# Sodium-coupled neutral amino acid symporter 1 (SLC38A1) in Homo sapiens [Q9H2H9] (entries 1 to 250 of 500)

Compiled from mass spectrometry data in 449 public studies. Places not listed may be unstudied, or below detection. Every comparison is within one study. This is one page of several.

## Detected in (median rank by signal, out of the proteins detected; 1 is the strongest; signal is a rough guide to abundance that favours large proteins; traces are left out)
SiHa cells (Homo sapiens with Human papillomavirus type 16)  rank 840 of 3900 (1 study)
KM12 cells  rank 990 of 4300 (1 study)
H4 neuroglioma cells  rank 920 of 3500 (1 study)
IMR-90 cells  rank 1600 of 7500 (1 study)
MUTZ-3 cells  rank 1400 of 4200 (1 study)
osteosarcoma cells  rank 1800 of 7100 (1 study)
N/TERT-1 keratinocytes  rank 1800 of 6900 (1 study)
OV231 cells  rank 1900 of 7200 (1 study)
MelJuSo cells  rank 1800 of 6700 (1 study)
SW1990 cells  rank 1900 of 7000 (1 study)
JeKo-1 cells  rank 1700 of 5500 (1 study)
MCF7 and T47D cells  rank 2000 of 7400 (1 study)
cervical squamous cell carcinoma cells  rank 1800 of 6300 (1 study)
A431 cells  rank 2100 of 7900 (3 studies, 1900 to 3200)
RKO cells  rank 2000 of 7000 (5 studies, 1100 to 4100)
SUIT-2 cells  rank 1100 of 2100 (1 study)
PC-3 cells  rank 2100 of 6900 (7 studies, 1500 to 2900)
BE(2)-C cells  rank 2200 of 7400 (1 study)
HT-1080 cells  rank 2300 of 8200 (3 studies, 1100 to 4300)
T24 cells  rank 1900 of 5700 (3 studies, 1700 to 3600)
Merkel cell carcinoma xenograft tumor (Homo sapiens with Mus musculus)  rank 2700 of 11000 (1 study)
bladder cancer cell lines  rank 1800 of 4900 (1 study)
SW620 cells  rank 2100 of 6800 (3 studies, 1900 to 2400)
LNCaP AI cells  rank 2100 of 6700 (1 study)
HPAF-II cells  rank 1800 of 4900 (1 study)
embryonic stem cells  rank 2200 of 7200 (5 studies, 2100 to 2800)
PSN1 cells  rank 2500 of 8900 (1 study)
limbal epithelial stem cells  rank 1700 of 4100 (1 study)
OE33 cells  rank 2000 of 5500 (1 study)
MKN45 cells  rank 1300 of 2400 (1 study)
SW1463 cells  rank 2600 of 8600 (1 study)
CaOV3 cells  rank 2000 of 5000 (1 study)
CD4+ T cells  rank 2400 of 7700 (1 study)
A375R cells  rank 2100 of 5600 (1 study)
NCI-H660 cells  rank 2800 of 9500 (1 study)
Kasumi-1 cells  rank 1900 of 4500 (1 study)
cultured cancer cells  rank 2600 of 8300 (1 study)
MCF10A cells  rank 2400 of 7200 (5 studies, 1100 to 4200)
92-1 cells  rank 1600 of 2900 (1 study)
induced neurons  rank 2700 of 8700 (2 studies, 2200 to 3300)
urothelial cells  rank 2600 of 7500 (1 study)
hepatic stellate cells  rank 2400 of 6400 (1 study)
urothelial cells (Homo sapiens with BK polyomavirus)  rank 2600 of 7500 (1 study)
Hs 578T cells  rank 2300 of 5800 (1 study)
N/TERT keratinocytes  rank 2100 of 4700 (1 study)
NALM-6 cells  rank 2800 of 8100 (1 study)
Huh7 cells (Homo sapiens with Severe acute respiratory syndrome coronavirus 2)  rank 2700 of 7600 (1 study)
A549 cells (Homo sapiens with Human adenovirus C serotype 5)  rank 2300 of 5600 (1 study)
CuFi-5 cells  rank 1900 of 3700 (1 study)
HCT-15 cells  rank 2300 of 5400 (1 study)
LM2 cells  rank 2700 of 7400 (1 study)
iPSC-derived neurons  rank 2500 of 6600 (3 studies, 1700 to 2600)
KM12SM cells  rank 2600 of 6700 (1 study)
Huh7 cells  rank 2700 of 7400 (9 studies, middle half 2600 to 4100)
UM-UC-3 cells  rank 2300 of 5200 (1 study)
MCF-7 cells  rank 2600 of 6700 (16 studies, middle half 2400 to 3100)
SNU-C5 cells (Homo sapiens with Escherichia coli)  rank 3100 of 9100 (1 study)
HEK293A cells  rank 2200 of 4400 (1 study)
intracellular in epithelial cells (Pseudomonas aeruginosa with Homo sapiens)  rank 2100 of 4200 (1 study)
SF188 cells  rank 1700 of 2800 (1 study)
SW480 cells  rank 2900 of 7400 (6 studies, 2500 to 4000)
SK-MEL-2 cells  rank 2700 of 6600 (1 study)
Ishikawa cells  rank 2500 of 5400 (2 studies, 2200 to 2700)
H1299 cells  rank 2900 of 7500 (2 studies, 1900 to 4000)
BLM cells  rank 3000 of 7700 (1 study)
placenta barrier model  rank 2900 of 7000 (1 study)
HEK293 Flp-In cells  rank 3100 of 8400 (1 study)
HT-29 cells  rank 3000 of 7500 (5 studies, 2000 to 4400)
HSC-6 cells  rank 1900 of 3200 (1 study)
Huh7 cells (Homo sapiens with SARS coronavirus)  rank 2800 of 6500 (1 study)
RMG-1 cells  rank 1700 of 2500 (1 study)
U937 cells  rank 2900 of 7300 (1 study)
mammary xenograft tumor (Homo sapiens with Mus musculus)  rank 3100 of 8100 (1 study)
CD4+ CAR-T cells  rank 2500 of 5100 (1 study)
PEO1 cells  rank 2800 of 6300 (1 study)
Panc 10.05 cells  rank 2600 of 5500 (1 study)
iPSC-derived cortical neurons  rank 2400 of 4600 (1 study)
OCI-Ly1 cells  rank 3100 of 7900 (1 study)
NCI-H1568 cells  rank 3000 of 7200 (1 study)
A673 cells  rank 2800 of 6300 (1 study)
T-REx-293 cells  rank 3000 of 7100 (2 studies, 2500 to 3500)
293T cells  rank 2600 of 5400 (2 studies, 1900 to 3300)
Huh7 cells (Homo sapiens with MERS coronavirus)  rank 2900 of 6900 (1 study)
CD8+ T cells  rank 1900 of 2900 (1 study)
keratinocytes  rank 2200 of 4000 (3 studies, 1900 to 2400)
BxPC-3 cells  rank 2100 of 3400 (1 study)
Hep3B2.1-7 cells  rank 2900 of 6600 (1 study)
MDA-MB-231 cells  rank 2900 of 6200 (15 studies, middle half 2100 to 3600)
A549-ACE2 cells  rank 2800 of 6000 (2 studies, 2400 to 3300)
MIA PaCa-2 cells  rank 2900 of 6400 (4 studies, 1300 to 4100)
22Rv1 cells  rank 3000 of 6700 (3 studies, 2400 to 3900)
proximal tubular epithelial cells  rank 2900 of 6400 (1 study)
DAOY cells  rank 2900 of 5900 (2 studies, 2600 to 3100)
heart  rank 2400 of 4200 (1 study)
OVCAR-3 cells  rank 3500 of 8700 (2 studies, 2700 to 4200)
A549-ACE2 cells (Homo sapiens with Severe acute respiratory syndrome coronavirus 2)  rank 2900 of 6000 (2 studies, 2200 to 3600)
SNU-C5 cells  rank 3300 of 8000 (1 study)
HEK293 cells  rank 3200 of 7100 (27 studies, middle half 3000 to 3800)
IGROV1 cells  rank 2700 of 5200 (1 study)
LNCaP cells  rank 3100 of 6600 (3 studies, 2700 to 4800)
RD cells  rank 3300 of 7700 (2 studies, 2700 to 4000)
iPSC-derived dopaminergic neurons  rank 3500 of 8800 (1 study)
DU145 cells  rank 3000 of 6200 (2 studies, 2900 to 3000)
A375 cells  rank 3000 of 6200 (7 studies, 1900 to 4800)
KM12L4a cells  rank 2900 of 5600 (1 study)
LS174T cells  rank 3000 of 6000 (1 study)
293T cells (Homo sapiens with Severe acute respiratory syndrome coronavirus 2)  rank 3400 of 7600 (1 study)
K562 cells  rank 3300 of 7200 (10 studies, middle half 2700 to 3900)
Ramos cells  rank 3200 of 6700 (2 studies, 2900 to 3400)
SUM159PT cells  rank 2900 of 5500 (3 studies, 2500 to 3600)
THP-1 cells  rank 3000 of 6100 (5 studies, 2500 to 4100)
gastric cancer cell lines  rank 3400 of 7500 (1 study)
LUHMES cells  rank 2700 of 4700 (2 studies, 1700 to 3700)
Calu-3 cells (Homo sapiens with Severe acute respiratory syndrome coronavirus 2)  rank 3400 of 7400 (3 studies, 2600 to 4600)
HCT116 cells  rank 3200 of 6700 (16 studies, middle half 2100 to 3800)
DLD-1 cells  rank 3800 of 9300 (2 studies, 2700 to 4900)
SCC-25 cells  rank 2300 of 3300 (1 study)
T47D cells  rank 3100 of 6200 (2 studies, 2500 to 3800)
HPNE cells  rank 2800 of 4900 (1 study)
HaCaT cells (Homo sapiens with Human alphaherpesvirus 1)  rank 3000 of 5800 (1 study)
A549-hACE2 cells (Homo sapiens with Severe acute respiratory syndrome coronavirus 2)  rank 3300 of 6700 (1 study)
A549-ACE2 cells (Homo sapiens with Severe acute respiratory syndrome-related coronavirus)  rank 3100 of 5700 (1 study)
HPAC cells  rank 3200 of 6100 (1 study)
BT-549 cells  rank 3500 of 7200 (2 studies, 2900 to 4000)
induced pluripotent stem cells  rank 3600 of 7800 (9 studies, middle half 3300 to 4200)
LS1034 cells  rank 3700 of 7900 (1 study)
HFFF-TERT fibroblasts (Homo sapiens with Human betaherpesvirus 5)  rank 3500 of 7000 (2 studies, 2700 to 4300)
A549 cells  rank 3500 of 7200 (11 studies, middle half 3200 to 3900)
MM.1S cells  rank 3200 of 6000 (2 studies, 1500 to 5000)
kidney tubular epithelial cells  rank 4000 of 9200 (1 study)
Calu-3 cells  rank 3600 of 7400 (2 studies, 2200 to 5000)
patient-derived tumoroids  rank 3400 of 6600 (1 study)
HaCaT cells  rank 3800 of 8400 (3 studies, 3000 to 4000)
LM3 cells  rank 3100 of 5300 (1 study)
prostate cancer cells  rank 3900 of 8400 (2 studies, 1900 to 5800)
A549 cells (Homo sapiens with Influenza A virus)  rank 4000 of 8800 (2 studies, 3100 to 4800)
renal proximal tubular epithelial cells (Homo sapiens with BK polyomavirus)  rank 3700 of 7500 (1 study)
renal proximal tubular epithelial cells  rank 3700 of 7500 (1 study)
SCC13 cells  rank 2800 of 4400 (1 study)
cultured breast cell line  rank 3500 of 6900 (1 study)
A549-hACE2 cells  rank 3500 of 6700 (1 study)
LS180 cells  rank 4400 of 11000 (1 study)
SK-N-BE(2) cells  rank 3400 of 6600 (2 studies, 3400 to 3500)
SU.86.86 cells  rank 3800 of 7900 (1 study)
lymphoma cell lines  rank 4100 of 9100 (1 study)
U2OS cells  rank 3600 of 7100 (2 studies, 2800 to 4400)
WaGa cells (Homo sapiens with Merkel cell polyomavirus)  rank 2700 of 4000 (1 study)
KM12C cells  rank 3600 of 6800 (1 study)
H460 cells  rank 3500 of 6500 (1 study)
SK-MEL-147 cells  rank 3900 of 8000 (1 study)
SK-N-BE(2) cells (Homo sapiens with Human alphaherpesvirus 3)  rank 3300 of 5600 (1 study)
Jurkat cells  rank 3800 of 7500 (7 studies, 2700 to 4500)
OVSAHO cells  rank 3100 of 5000 (1 study)
HepG2 cells  rank 3800 of 7500 (10 studies, middle half 3300 to 4300)
U-87 MG cells  rank 3800 of 7400 (3 studies, 1400 to 5700)
HEK293T cells  rank 3600 of 6800 (16 studies, middle half 2900 to 3800)
ARPE-19 cells  rank 4000 of 8300 (1 study)
SaOS-2 cells  rank 3700 of 7000 (1 study)
HAP1 cells  rank 3700 of 7100 (7 studies, 2500 to 5500)
AsPC-1 cells  rank 3600 of 6700 (1 study)
CD8+ CAR-T cells  rank 3600 of 6400 (1 study)
MV4-11 cells  rank 3300 of 5600 (2 studies, 2300 to 4400)
lung microvascular endothelial cells  rank 3000 of 4600 (1 study)
OV81.2 cells  rank 3800 of 7200 (1 study)
EA.hy926 cells  rank 4000 of 7900 (2 studies, 3700 to 4300)
T cells  rank 3100 of 4800 (2 studies, 3000 to 3200)
THP-1 macrophages  rank 3200 of 4900 (1 study)
fibroblasts (Homo sapiens with Human betaherpesvirus 5)  rank 3800 of 6900 (1 study)
mesangial cells  rank 3800 of 6800 (1 study)
Panc-1 cells  rank 4000 of 7500 (4 studies, 3000 to 5800)
COR-L24 cells  rank 4300 of 8500 (1 study)
cerebral organoids  rank 3400 of 5400 (1 study)
A2780 cells  rank 4000 of 7300 (3 studies, 3400 to 4700)
SD-1 cells  rank 3500 of 5700 (1 study)
SH-SY5Y cells  rank 4500 of 9400 (5 studies, 3000 to 5800)
SNU-423 cells  rank 3800 of 6600 (1 study)
BT-20 cells  rank 4200 of 8100 (1 study)
SEM cells  rank 4200 of 8100 (1 study)
bone marrow mesenchymal stem cells  rank 3900 of 7100 (1 study)
astrocytes (Homo sapiens with Human immunodeficiency virus 1 with Severe acute respiratory syndrome coronavirus 2)  rank 3500 of 5600 (1 study)
astrocytes (Homo sapiens with Severe acute respiratory syndrome coronavirus 2)  rank 3500 of 5600 (1 study)
stem cell-derived cerebral organoids  rank 3600 of 5600 (1 study)
NB1 cells  rank 4400 of 8300 (2 studies, 3400 to 5300)
PLB-985 cells  rank 3700 of 5900 (1 study)
MFM223 and MDA-MB-231 cells  rank 4000 of 6900 (1 study)
MDA-MB-468 cells  rank 3900 of 6700 (1 study)
NIH:OVCAR-3 cells  rank 3400 of 4900 (1 study)
glioma stem cells  rank 4400 of 8500 (2 studies, 3900 to 5000)
HCCLM3 cells  rank 3700 of 5800 (1 study)
KG-1 cells  rank 3800 of 6000 (1 study)
Capan-2 cells  rank 3400 of 4900 (1 study)
RS4;11 cells  rank 3700 of 5800 (1 study)
K029A cells  rank 4000 of 6600 (1 study)
HL-60 cells  rank 3600 of 5500 (2 studies, 3600 to 3700)
colorectal cancer organoids  rank 3900 of 6300 (2 studies, 3600 to 4200)
dermal microvascular endothelial cells  rank 4000 of 6700 (2 studies)
H441 cells  rank 4400 of 7600 (1 study)
HMy2.C1R cells  rank 4400 of 7700 (1 study)
MEG-01 cells  rank 4300 of 7400 (1 study)
AC16 cells  rank 4100 of 6500 (2 studies, 3500 to 4600)
ovarian clear cell carcinoma cells  rank 4000 of 6100 (1 study)
MAST109 cells  rank 4800 of 8700 (1 study)
astrocytes  rank 3800 of 5600 (1 study)
1BR3-hTERT cells  rank 4400 of 7400 (1 study)
SKOV3-IP1 cells  rank 4100 of 6300 (1 study)
GAMG cells  rank 4400 of 7400 (1 study)
osteoblasts  rank 4400 of 7100 (1 study)
HFFF-TERT fibroblasts (Homo sapiens with human cytomegalovirus)  rank 4500 of 7300 (1 study)
HUVEC  rank 4600 of 7900 (2 studies, 4200 to 5000)
KYSE-270 cells  rank 4900 of 8300 (1 study)
TIG-3 cells  rank 4400 of 6700 (1 study)
Flp-In T-REx 293 cells  rank 4900 of 8300 (1 study)
liver sinusoidal endothelial cells  rank 4500 of 6800 (1 study)
fibroblasts  rank 4500 of 6800 (1 study)
embryoid bodies  rank 4700 of 7200 (1 study)
GP2d cells  rank 4500 of 6700 (1 study)
iPSC-derived neural cells  rank 5100 of 8300 (1 study)
iPSC-derived retinal pigment epithelium  rank 4900 of 7600 (1 study)
giant cell tumor of bone cells  rank 4800 of 7000 (1 study)
KCNR cells  rank 5300 of 8700 (1 study)
Mast97 cells  rank 5300 of 8700 (1 study)
LPS141 cells  rank 4600 of 6600 (1 study)
foreskin fibroblasts  rank 4900 of 7200 (1 study)
TT cells  rank 5200 of 8100 (1 study)
NCI-H1975 cells  rank 5300 of 7900 (1 study)
prefrontal cortex  rank 5600 of 8500 (1 study)
1321N1 cells  rank 6400 of 11000 (1 study)
colorectal tumor  rank 6300 of 10000 (1 study)
head and neck squamous cell carcinoma tumor  rank 6100 of 9200 (1 study)
brain endothelial cells  rank 5900 of 8500 (1 study)
NCI-H929 cells  rank 5900 of 8500 (1 study)
cardiac endothelial cells  rank 5900 of 8400 (1 study)

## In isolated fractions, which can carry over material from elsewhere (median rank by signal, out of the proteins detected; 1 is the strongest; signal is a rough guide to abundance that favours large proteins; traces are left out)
T128 cells, cell surface  rank 51 of 2800 (1 study)
EBV B lymphoblastoid cells, cell surface  rank 120 of 2700 (1 study)
KOPN-8 cells, cell surface  rank 120 of 2100 (1 study)
BJAB cells, cell surface  rank 92 of 940 (1 study)
ARH-77 cells, cell surface  rank 160 of 2500 (1 study)
RS4;11 cells, cell surface  rank 200 of 2600 (1 study)
B-ALL cell lines, cell surface  rank 110 of 750 (1 study)
myeloma cell lines, cell surface  rank 120 of 850 (1 study)
REH cells, cell surface  rank 200 of 2300 (1 study)
PANC-1 cells, cell surface  rank 160 of 1400 (1 study)
RPMI 8226 cells, cell surface  rank 230 of 2900 (2 studies, 160 to 290)
SEM cells, cell surface  rank 210 of 2400 (1 study)
TOM-1 cells, cell surface  rank 240 of 2300 (1 study)
ARPE-19 cells, early endosomes  rank 250 of 2600 (1 study)
ARPE-19 cells, late endosomes  rank 250 of 2400 (1 study)
AMO-1 cells, cell surface  rank 260 of 2600 (3 studies, 120 to 440)
HF-TERT fibroblasts, cell surface (Homo sapiens with human cytomegalovirus)  rank 210 of 1700 (1 study)
MIA PaCa-2 cells, cell surface  rank 200 of 1300 (1 study)